Title: Ptpn2 – Tyrosine-protein phosphatase non-receptor type 2 in Rattus norvegicus

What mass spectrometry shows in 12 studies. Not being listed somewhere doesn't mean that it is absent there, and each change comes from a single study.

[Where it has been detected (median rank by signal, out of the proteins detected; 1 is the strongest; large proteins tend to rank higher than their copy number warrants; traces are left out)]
* INS-1E cells	no. 2800 of 10000 (1 study)
* thymus	no. 1900 of 3800 (1 study)
* heart primordium	no. 2700 of 7200 (1 study)
* INS-1 832/13 cells	no. 2000 of 3200 (1 study)
* INS-1 cells	no. 2600 of 5000 (1 study)
* primitive heart tube	no. 3200 of 7100 (1 study)
* heart	no. 3800 of 6700 (1 study)
* NR8383 cells	no. 3600 of 6000 (1 study)
* cardiomyocytes	no. 3600 of 5500 (1 study)
* bone marrow mesenchymal stromal cells	no. 4600 of 7300 (1 study)
* neurointermediate lobe of pituitary	no. 4800 of 7400 (2 studies, 4700 to 4800)

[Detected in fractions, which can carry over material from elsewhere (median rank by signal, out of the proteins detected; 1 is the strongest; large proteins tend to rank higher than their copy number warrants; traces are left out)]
* INS-1E cells, membranes	no. 2300 of 9300 (1 study)

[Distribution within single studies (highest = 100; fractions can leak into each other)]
* fractions of INS-1E cells: cytoplasm 100, membranes 90, whole 76, nucleus 32

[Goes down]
* 3 days of differentiation vs undifferentiated myoblasts, in membrane-enriched fraction of rat L6 myoblast cell line differentiated into myotubes: 1.4x (n=3)

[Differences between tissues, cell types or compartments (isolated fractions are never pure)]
* nucleus vs total lysate, in Rattus norvegicus INS-1E cells: 2.5x lower (n=3)